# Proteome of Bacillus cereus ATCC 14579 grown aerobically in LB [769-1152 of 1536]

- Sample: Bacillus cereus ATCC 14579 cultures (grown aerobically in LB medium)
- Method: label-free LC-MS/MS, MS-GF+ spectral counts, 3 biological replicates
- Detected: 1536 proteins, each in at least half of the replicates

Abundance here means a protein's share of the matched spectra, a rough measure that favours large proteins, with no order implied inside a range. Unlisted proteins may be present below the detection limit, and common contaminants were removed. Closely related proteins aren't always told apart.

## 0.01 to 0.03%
addA (ATP-dependent helicase/nuclease subunit A); apt (Adenine phosphoribosyltransferase); argB (Acetylglutamate kinase); argR2 (Arginine repressor); aroC2 (Chorismate synthase 2); aroE (Shikimate dehydrogenase (NADP(+))); azoR3 (FMN-dependent NADH:quinone oxidoreductase 3); BC_1936 (Uncharacterized HTH-type transcriptional regulator BC_1936); BC_3012 (Putative adenine deaminase BC_3012); BC_3844 (UPF0122 protein BC_3844); BC_3870 (Putative regulatory protein BC_3870); BC_3949 (UPF0358 protein BC_3949); BC_3980 (N-acetyldiaminopimelate deacetylase); BC_4690 (UPF0354 protein BC_4690); BC_5317 (UPF0340 protein BC_5317); bdbD (Probable disulfide bond formation protein D); bshB2 (Probable N-acetyl-alpha-D-glucosaminyl L-malate deacetylase 2); cca (CCA-adding enzyme); dnaJ (Chaperone protein DnaJ); dsdA (Probable D-serine dehydratase); dxs (1-deoxy-D-xylulose-5-phosphate synthase); efp (Elongation factor P); engB (Probable GTP-binding protein EngB); ezrA (Septation ring formation regulator EzrA); fabZ (3-hydroxyacyl-[acyl-carrier-protein] dehydratase FabZ); fapR (Transcription factor FapR); gmk (Guanylate kinase); hisA (1-(5-phosphoribosyl)-5-[(5-phosphoribosylamino)methylideneamino] imidazole-4-carboxamide isomerase).
hslV (ATP-dependent protease subunit HslV); hutP (Hut operon positive regulatory protein); infC (Translation initiation factor IF-3); ispD (2-C-methyl-D-erythritol 4-phosphate cytidylyltransferase); ispE (4-diphosphocytidyl-2-C-methyl-D-erythritol kinase); ispF (2-C-methyl-D-erythritol 2,4-cyclodiphosphate synthase); mcsB (Protein-arginine kinase); mecA1 (Adapter protein MecA 1); menD (2-succinyl-5-enolpyruvyl-6-hydroxy-3-cyclohexene-1-carboxylate synthase); menG (Demethylmenaquinone methyltransferase); metAA (Homoserine O-acetyltransferase); mgsA (Methylglyoxal synthase); mntR (HTH-type transcriptional regulator MntR); mtnW (2,3-diketo-5-methylthiopentyl-1-phosphate enolase); murG1 (UDP-N-acetylglucosamine--N-acetylmuramyl-(pentapeptide) pyrophosphoryl-undecaprenol N-acetylglucosamine transferase 1); murQ (N-acetylmuramic acid 6-phosphate etherase); nadK1 (NAD kinase 1); nfo (Probable endonuclease 4); NP_829912.1 (hypothetical protein BC0003); NP_829923.1 (deoxyguanosine kinase); NP_829926.1 (DNA polymerase III subunits gamma and tau); NP_829935.1 (tpl protein); NP_829949.1 (translation initiation inhibitor); NP_829955.1 (transcription-repair coupling factor); NP_829975.1 (dihydroneopterin aldolase); NP_830002.1 (16S rRNA m(2)G1207 methyltransferase); NP_830032.1 (methionine aminopeptidase); NP_830063.1 (3-ketoacyl-ACP reductase).
NP_830086.1 (pyrroline-5-carboxylate reductase); NP_830109.1 (oligopeptide-binding protein oppA); NP_830114.1 (HAD superfamily hydrolase); NP_830122.1 (homogentisate 1,2-dioxygenase); NP_830152.1 (FrnE protein); NP_830173.1 (phosphoribosylamine--glycine ligase); NP_830196.1 (succinate-semialdehyde dehydrogenase); NP_830204.1 (nitrogen regulation protein NIFR3); NP_830207.1 (hypothetical protein BC0368); NP_830213.1 (amidohydrolase); NP_830236.1 (hypothetical protein BC0397); NP_830261.1 (methyl-accepting chemotaxis protein); NP_830262.1 (peptide synthetase); NP_830263.1 (hypothetical protein BC0424); NP_830287.1 (calcium-transporting ATPase); NP_830303.1 (thioredoxin-like oxidoreductase); NP_830313.1 (acetylornithine deacetylase); NP_830319.1 (PTS system-N-acetylglucosamine-specific subunit IIBC); NP_830393.1 (methyl-accepting chemotaxis protein); NP_830417.1 (transposase); NP_830430.1 (ArsR family transcriptional regulator); NP_830433.1 (Iron(III) dicitrate-binding protein); NP_830441.1 (NorQ protein); NP_830447.1 (PTS system-trehalose-specific subunit IIBC); NP_830474.1 (ribokinase); NP_830510.1 (cytochrome aa3 quinol oxidase polypeptide I); NP_830520.1 (ferrous iron transport protein B); NP_830590.1 (hypothetical protein BC0800).
NP_830636.1 (oxidoreductase); NP_830653.1 (hypothetical protein BC0867); NP_830675.1 (coproporphyrinogen III oxidase); NP_830676.1 (long-chain-fatty-acid--CoA ligase); NP_830784.1 (general stress protein 17M); NP_830801.1 (choloylglycine hydrolase); NP_830811.1 (glyoxalase family protein); NP_830834.1 (hypothetical protein BC1048); NP_830857.1 (hypothetical protein BC1071); NP_830863.1 (TetR family transcriptional regulator); NP_830869.1 (LacI family transcription regulator); NP_830872.1 (lipoate-protein ligase A); NP_830901.1 (AraC family transcriptional regulator); NP_830914.1 (isocitrate lyase); NP_830946.1 (S1 RNA-binding protein); NP_830958.1 (ComZ protein); NP_830964.1 (oligopeptide-binding protein oppA); NP_830966.1 (oligopeptide transport system permease oppC); NP_830981.1 (hypothetical protein BC1196); NP_831008.1 (acetyltransferase); NP_831031.1 (hypothetical protein BC1247); NP_831054.1 (hypothetical protein BC1271); NP_831061.1 (spore coat-associated protein N); NP_831064.1 (SinR protein); NP_831071.1 (spermidine/putrescine-binding protein); NP_831100.1 (poly(R)-hydroxyalkanoic acid synthase PhaC); NP_831118.1 (MarR family transcriptional regulator); NP_831126.1 (hypothetical protein BC1345).
NP_831140.1 (bacitracin transport ATP-binding protein bcrA); NP_831168.1 (MarR family transcriptional regulator); NP_831220.1 (hypothetical protein BC1440); NP_831241.1 (DNA integration/recombination/invertion protein); NP_831251.1 (ribosomal large subunit pseudouridine synthase B); NP_831275.1 (L-asparaginase); NP_831301.1 (menaquinol-cytochrome c reductase iron-sulfur subunit); NP_831310.1 (transcriptional regulatory protein); NP_831336.1 (hypothetical protein BC1558); NP_831343.1 (ATP-dependent helicase DinG); NP_831350.1 (dynamin-related GTPase); NP_831352.1 (IAA acetyltransferase); NP_831372.1 (isochorismatase); NP_831397.1 (oxygen-insensitive NADPH nitroreductase); NP_831402.1 (HAD superfamily hydrolase); NP_831414.1 (flagellar hook-associated protein FlgK); NP_831415.1 (flagellar hook-associated protein FlgL); NP_831417.1 (flagellar protein fliS); NP_831422.1 (flagellar MS-ring protein); NP_831425.1 (flagellum-specific ATP synthase); NP_831432.1 (hypothetical protein BC1655); NP_831492.1 (peptidase E); NP_831522.1 (glyoxalase family protein); NP_831523.1 (aspartate kinase); NP_831539.1 (acetyltransferase); NP_831584.1 (enterotoxin C); NP_831596.1 (cytidine deaminase); NP_831635.1 (phage protein).
NP_831723.1 (enterotoxin); NP_831733.1 (MutT/nudix family phosphohydrolase); NP_831735.1 (threonine synthase); NP_831760.1 (murein endopeptidase); NP_831781.1 (alpha/beta hydrolase); NP_831785.1 (ribosomal-protein-serine acetyltransferase); NP_831787.1 (zinc transporter); NP_831806.1 (acyl-CoA hydrolase); NP_831821.1 (MutT/nudix family phosphohydrolase); NP_831832.1 (ribosomal-protein-alanine acetyltransferase); NP_831842.1 (acetyltransferase); NP_831881.1 (glutathione peroxidase); NP_831890.1 (thiamine/molybdopterin biosynthesis MoeB-like protein); NP_831900.1 (bifunctional uroporphyrinogen-III methyltransferase/uroporphyrinogen-III synthase); NP_831913.1 (response regulator aspartate phosphatase); NP_831957.1 (dihydrofolate reductase); NP_831975.1 (NAD(P)H nitroreductase); NP_831978.1 (pyrazinamidase); NP_831994.1 (azoreductase); NP_832006.1 (hypothetical protein BC2242); NP_832011.1 (acetylornithine deacetylase); NP_832012.1 (beta-lysine acetyltransferase); NP_832015.1 (hypothetical protein BC2252); NP_832025.1 (thioredoxin); NP_832057.1 (hypothetical protein BC2294); NP_832093.1 (Zn-dependent hydrolase); NP_832131.1 (acetyltransferase); NP_832162.1 (threonine dehydratase).
NP_832193.1 (PhnB protein); NP_832207.1 (hypothetical protein BC2445); NP_832242.1 (hypothetical protein BC2482); NP_832406.1 (MerR family transcriptional regulator); NP_832426.1 (ThiJ/PfpI family protein); NP_832466.1 (UvrC-like protein); NP_832522.1 (DeoR family transcriptional regulator); NP_832524.1 (methyltransferase); NP_832530.1 (acetoin dehydrogenase E1 component beta-subunit); NP_832549.1 (acetyltransferase); NP_832578.1 (acetyltransferase); NP_832597.1 (oligopeptide-binding protein oppA); NP_832619.1 (DegV family protein); NP_832627.1 (hypothetical protein BC2879); NP_832656.1 (hypothetical protein BC2908); NP_832683.1 (transcriptional repressor Bm3R1); NP_832694.1 (isochorismatase); NP_832697.1 (hypothetical protein BC2950); NP_832705.1 (hypothetical protein BC2958); NP_832769.1 (hypothetical protein BC3023); NP_832770.1 (NAD(P)H nitroreductase); NP_832813.1 (regulator of kinase autophosphorylation inhibitor); NP_832846.1 (hemolysin BL lytic component L1); NP_832898.1 (hypothetical protein BC3157); NP_832935.1 (MarR family transcriptional regulator); NP_832957.1 (D-cysteine desulfhydrase); NP_832963.1 (ABC transporter ATP-binding protein); NP_832964.1 (ABC transporter permease).
NP_833004.1 (hypothetical protein BC3264); NP_833060.1 (NAD(P)H-dependent flavin reductase); NP_833115.1 (quinone oxidoreductase); NP_833141.1 (oxidoreductase); NP_833149.1 (hydrolase); NP_833196.1 (hypothetical protein BC3462); NP_833212.1 (phosphoglycerate mutase); NP_833265.1 (glyoxalase family protein); NP_833268.1 (hypothetical protein BC3535); NP_833289.1 (3-ketoacyl-ACP reductase); NP_833312.1 (hypothetical protein BC3580); NP_833317.1 (oligopeptide-binding protein oppA); NP_833328.1 (DNA topoisomerase IV subunit A); NP_833333.1 (two-component response regulator); NP_833338.1 (esterase); NP_833365.1 (hypothetical protein BC3636); NP_833366.1 (N-acetylmuramoyl-L-alanine amidase); NP_833427.1 (hypothetical protein BC3699); NP_833499.1 (stage V sporulation protein S); NP_833506.1 (ACT domain-containing protein); NP_833535.1 (hypothetical protein BC3813); NP_833566.1 (cell division protein ftsY); NP_833582.1 (protein phosphatase 2C); NP_833584.1 (sun protein); NP_833612.1 (ribosomal large subunit pseudouridine synthase D); NP_833621.1 (hypothetical protein BC3901); NP_833649.1 (methyltransferase); NP_833663.1 (cytochrome c oxidase polypeptide II).
NP_833671.1 (hypothetical protein BC3952); NP_833673.1 (hypothetical protein BC3954); NP_833683.1 (hypothetical protein BC3964); NP_833694.1 (HAD superfamily hydrolase); NP_833697.1 (potassium uptake protein KtrA); NP_833708.1 (diguanylate cyclase/phosphodiesterase); NP_833714.1 (hypothetical protein BC3995); NP_833727.1 (hypothetical protein BC4008); NP_833728.1 (aminotransferase); NP_833729.1 (LacI family transcription regulator); NP_833742.1 (MutT/nudix family phosphohydrolase); NP_833759.1 (hypothetical protein BC4041); NP_833770.1 (HAD superfamily hydrolase); NP_833792.1 (anti-sigma F factor antagonist); NP_833799.1 (MarR family transcriptional regulator); NP_833806.1 (hypothetical protein BC4088); NP_833827.1 (diaminohydroxyphosphoribosylaminopyrimidine deaminase); NP_833841.1 (MarR family transcriptional regulator); NP_833848.1 (zinc metallohydrolase); NP_833850.1 (L-serine dehydratase); NP_833864.1 (arginine ABC transporter permease); NP_833868.1 (MutT/nudix family phosphohydrolase); NP_833882.1 (glycerophosphoryl diester phosphodiesterase); NP_833917.1 (phosphoglycolate phosphatase); NP_833967.1 (cystathionine gamma-synthase); NP_833972.1 (hydroxyacylglutathione hydrolase); NP_833984.1 (penicillin-binding protein); NP_834000.1 (membrane-attached cytochrome c550).
NP_834010.1 (cytidine deaminase); NP_834014.1 (PhoH family protein); NP_834019.1 (30S ribosomal protein S21); NP_834027.1 (coproporphyrinogen III oxidase); NP_834035.1 (ComE operon protein 2); NP_834044.1 (GTP-binding protein YqeH); NP_834052.1 (NAD(P)H nitroreductase); NP_834065.1 (pterin-4-alpha-carbinolamine dehydratase); NP_834069.1 ((R)-specific enoyl-CoA hydratase); NP_834079.1 (cysteine synthase); NP_834089.1 (collagenase); NP_834113.1 (GTP pyrophosphokinase); NP_834115.1 (single-stranded-DNA-specific exonuclease recJ); NP_834122.1 (preprotein translocase subunit YajC); NP_834138.1 (hypothetical protein BC4426); NP_834157.1 (rod shape-determining protein MreC); NP_834170.1 (type I restriction-modification system specificity subunit); NP_834176.1 (folylpolyglutamate synthase); NP_834193.1 (TPR repeat-containing protein); NP_834197.1 (hypothetical protein BC4485); NP_834206.1 (glutamate racemase); NP_834213.1 (deaminase); NP_834220.1 (acid phosphatase); NP_834221.1 (flagellar motor protein MotB); NP_834224.1 (esterase); NP_834233.1 (TetR family transcriptional regulator); NP_834234.2 (acyl-CoA synthetase); NP_834295.1 (alkaline phosphatase synthesis transcriptional regulatory protein PhoP).
NP_834297.1 (MaoC family protein); NP_834309.1 (GntR family transcriptional regulator); NP_834340.1 (protein ecsC); NP_834350.1 (PhnB protein); NP_834359.1 (GAF domain-containing protein); NP_834364.1 (maltose O-acetyltransferase); NP_834366.1 (acetoin utilization protein AcuA); NP_834382.1 (hypothetical protein BC4676); NP_834383.1 (general stress protein); NP_834389.1 (ribosomal-protein-serine acetyltransferase); NP_834413.1 (hypothetical protein BC4709); NP_834425.1 (molybdopterin biosynthesis MoeA protein); NP_834432.1 (molybdopterin biosynthesis MoeB protein); NP_834439.1 (hypothetical protein BC4735); NP_834501.1 (hypothetical protein BC4799); NP_834515.1 (hypoxanthine-guanine phosphoribosyltransferase); NP_834544.1 (4-hydroxy-2-ketovalerate aldolase); NP_834562.1 (glycogen phosphorylase); NP_834586.1 (hypothetical protein BC4913); NP_834597.1 (NADH dehydrogenase); NP_834603.1 (hypothetical protein BC4931); NP_834622.1 (hypothetical protein BC4951); NP_834629.1 (NAD(P)H dehydrogenase); NP_834633.1 (fructose 1,6-bisphosphatase II); NP_834699.1 (two-component response regulator VanRB); NP_834704.1 (methyl-accepting chemotaxis protein); NP_834717.1 (hypothetical protein BC5047); NP_834747.1 (short chain dehydrogenase).
NP_834748.1 (methyltransferase); NP_834760.1 (glyoxalase/bleomycin resistance protein/dioxygenase superfamily protein); NP_834774.1 (ferric anguibactin-binding protein); NP_834786.1 (ABC transporter ATP-binding protein); NP_834789.1 (hypothetical protein BC5121); NP_834806.1 (central glycolytic genes regulator); NP_834819.1 (hypothetical protein BC5155); NP_834849.1 (cell division protein ftsX); NP_834851.1 (cytochrome c-551); NP_834860.1 (N-acetylmuramoyl-L-alanine amidase); NP_834862.1 (degV family protein); NP_834883.1 (lactoylglutathione lyase); NP_834897.1 (N-acetylmuramoyl-L-alanine amidase); NP_834927.1 (EPSX protein); NP_834934.1 (UDP-N-acetylglucosamine 4-epimerase); NP_834940.1 (tyrosine-protein kinase); NP_834980.1 (ribose-5-phosphate isomerase B); NP_835002.1 (TetR family transcriptional regulator); NP_835011.1 (transcriptional activator plcR); NP_835017.2 (methionine aminopeptidase); NP_835035.1 (glycerophosphoryl diester phosphodiesterase); NP_835080.1 (N-acetylglucosaminyldiphosphoundecaprenol N-acetyl-beta-D-mannosaminyltransferase); NP_835090.1 (beta-1,3-N-acetylglucosaminyltransferase); NP_835093.1 (bactoprenol glucosyl transferase); NP_835096.1 (acriflavin resistance plasma membrane protein); NP_835097.1 (bifunctional methionine sulfoxide reductase A/B protein); NP_835113.1 (oligoendopeptidase F); nusB (Transcription antitermination protein NusB).
panC (Pantothenate synthetase); pcp (Pyrrolidone-carboxylate peptidase); plsX (Phosphate acyltransferase); ppaX (Pyrophosphatase PpaX); proS2 (Proline--tRNA ligase 2); pyrK (Dihydroorotate dehydrogenase B (NAD(+)), electron transfer subunit); queC (7-cyano-7-deazaguanine synthase); queE (7-carboxy-7-deazaguanine synthase); rimP (Ribosome maturation factor RimP); rpoY (DNA-directed RNA polymerase subunit epsilon); rpoZ (DNA-directed RNA polymerase subunit omega); ruvA (Holliday junction branch migration complex subunit RuvA); smpB (SsrA-binding protein); tdk (Thymidine kinase); tmk (Thymidylate kinase); trhO (tRNA uridine(34) hydroxylase); trmB (tRNA (guanine-N(7)-)-methyltransferase); truB (tRNA pseudouridine synthase B); udk (Uridine kinase); ung (Uracil-DNA glycosylase); WP_000068304.1 (hypothetical protein); WP_000097410.1 (transcriptional regulator); WP_000275880.1 (hypothetical protein); WP_000285667.1 (acetamidase); WP_000356684.1 (hypothetical protein); WP_000394467.1 (DNA polymerase III subunit beta); WP_000487796.1 (hypothetical protein); WP_000514124.1 (DUF5081 domain-containing protein).
WP_000551452.1 (polysaccharide deacetylase); WP_000567010.1 (YhfH family protein); WP_000616017.1 (hypothetical protein); WP_000623579.1 (CBS domain-containing protein); WP_000651907.1 (hypothetical protein); WP_000666879.1 (hypothetical protein); WP_000695200.1 (hypothetical protein); WP_000720580.1 (hypothetical protein); WP_000905873.1 (LD-carboxypeptidase); WP_000919677.1 (PIN/TRAM domain-containing protein); WP_000925179.1 (DUF4937 domain-containing protein); WP_001247671.1 (YycC family protein); WP_001286188.1 (cytochrome ubiquinol oxidase subunit I); WP_001998615.1 (7,8-dihydro-8-oxoguanine triphosphatase); WP_002002955.1 (hypothetical protein); WP_002024793.1 (hypothetical protein); WP_002025711.1 (tRNA (N6-threonylcarbamoyladenosine(37)-N6)-methyltransferase TrmO); WP_011109758.1 (helix-turn-helix domain-containing protein); WP_011109868.1 (DNA (cytosine-5-)-methyltransferase); ybeY (Endoribonuclease YbeY).